**SM 24:0;O2**

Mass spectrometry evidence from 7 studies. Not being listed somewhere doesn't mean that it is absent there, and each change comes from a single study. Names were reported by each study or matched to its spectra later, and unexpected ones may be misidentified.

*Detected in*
liver (Mus musculus) — 2 studies
blood plasma (Homo sapiens) — 1 study
spinal cord (Mus musculus) — 1 study
entorhinal cortex (Mus musculus) — 1 study
primary visual cortex (Mus musculus) — 1 study
retina (Mus musculus) — 1 study
choroid/RPE (Mus musculus) — 1 study
liver (Rattus norvegicus) — 1 study